## Choline dehydrogenase (CHDH), Gallus gallus

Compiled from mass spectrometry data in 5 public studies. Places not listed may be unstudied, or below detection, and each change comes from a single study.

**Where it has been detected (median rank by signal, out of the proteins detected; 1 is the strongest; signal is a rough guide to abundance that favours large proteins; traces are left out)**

• liver | rank 740 of 3300 (2 studies, 570 to 910)
• bursa of Fabricius (Gallus gallus with Reticuloendotheliosis virus) | rank 2600 of 5600 (1 study)
• chondrogenic micromass culture | rank 3200 of 5900 (1 study)

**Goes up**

• day 6 vs day 1 of chondrogenic culture — chondrogenic micromass cultures from chicken embryonic limb bud chondroprogenitor cells — 1.9× (n=3)

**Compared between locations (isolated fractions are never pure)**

• migrasomes (trypsin) vs cell body — Gallus gallus embryo cells — 2.5× higher (n=2)